Title: Rattus norvegicus Ier3ip1, Immediate early response 3-interacting protein 1

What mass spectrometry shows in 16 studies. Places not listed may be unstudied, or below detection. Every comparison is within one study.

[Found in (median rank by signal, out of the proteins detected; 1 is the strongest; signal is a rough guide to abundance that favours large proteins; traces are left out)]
• cerebral cortex: rank 1100 of 3900 (1 study)
• kidney tubules: rank 1500 of 5900 (1 study)
• cardiomyocytes: rank 1500 of 4000 (1 study)
• primary hepatocytes: rank 1200 of 2200 (1 study)
• heart left ventricle: rank 1700 of 3900 (1 study)
• astrocytes: rank 1700 of 3700 (1 study)
• testis: rank 1600 of 2900 (1 study)
• heart ventricle: rank 1400 of 2100 (1 study)
• glomerulus: rank 2500 of 6200 (1 study)
• INS-1 832/13 cells: rank 1800 of 3200 (1 study)
• PC12 cells: rank 2000 of 3600 (1 study)
• NR8383 cells: rank 2800 of 6000 (1 study)
• spinal cord: rank 2900 of 4900 (3 studies, 740 to 3000)
• submandibular gland: rank 3100 of 4700 (1 study)

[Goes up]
• angiotumoroids of primary rat breast tumor cells co-cultured with adipose-derived microvascular fragments in low-attachment culture vs spheroids of primary rat breast tumor cells grown in low-attachment culture; angiotumoroid (tumor cells plus microvascular fragments) vs tumor cell spheroid: 1.6-fold (n=4)